# Sema3d, Semaphorin-3D, Mus musculus

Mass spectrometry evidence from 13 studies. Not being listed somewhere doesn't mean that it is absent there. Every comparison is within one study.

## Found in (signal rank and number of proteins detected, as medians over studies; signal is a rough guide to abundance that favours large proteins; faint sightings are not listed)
• blood plasma: rank 1300 of 2400 (1 study)
• cerebrospinal fluid: rank 1200 of 2100 (2 studies, 1100 to 1300)
• lung fibroblasts: rank 3200 of 7100 (1 study)
• nucleus pulposus: rank 2900 of 4300 (1 study)
• embryonic fibroblasts: rank 5700 of 8600 (2 studies, 5500 to 6000)

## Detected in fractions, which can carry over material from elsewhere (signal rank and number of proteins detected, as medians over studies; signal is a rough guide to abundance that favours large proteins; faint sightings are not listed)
• dermal fibroblasts, extracellular matrix: rank 49 of 250 (1 study)
• C2C12 myotubes, culture medium: rank 160 of 1200 (1 study)

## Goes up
• pexidartinib (PLX3397) microglia depletion vs untreated control — cerebrospinal fluid of 3-month-old C57BL/6J mice — 2.5-fold (n=9)
• microgravity vs artificial 1 g, both during spaceflight — femoral diaphysis of C57BL/6J mice flown on the International Space Station — 4.2-fold (n=5)
• ERK inhibitor (24 h) vs DMSO — primary myoblasts isolated from mouse gastrocnemius muscle and expanded in culture — quantified only in ERK inhibitor (n=3)

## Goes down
• postnatal day 5 vs day 2 — oocytes isolated from mouse ovaries — 1.6-fold (n=6)
• postnatal day 15 vs day 10 — oocytes isolated from mouse ovaries — quantified only in P10 (n=6)

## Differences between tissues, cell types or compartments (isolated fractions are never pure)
• cranial vs spinal motor neurons, both untreated at 0 h — Mus musculus — 1.8-fold lower (n=2)